# moxR3, AAA-type ATPase (MoxR subfamily in Haloferax volcanii [HVO_2168]

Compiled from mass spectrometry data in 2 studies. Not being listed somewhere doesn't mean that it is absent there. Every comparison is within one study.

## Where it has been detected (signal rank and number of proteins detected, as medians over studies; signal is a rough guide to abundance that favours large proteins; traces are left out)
  cultured cells	no. 300 of 2200 (1 study)

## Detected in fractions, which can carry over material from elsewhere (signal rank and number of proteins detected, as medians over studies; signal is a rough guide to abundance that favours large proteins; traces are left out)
  cultured cells, soluble fraction	no. 440 of 2200 (1 study)
  cultured cells, membranes	no. 480 of 2200 (1 study)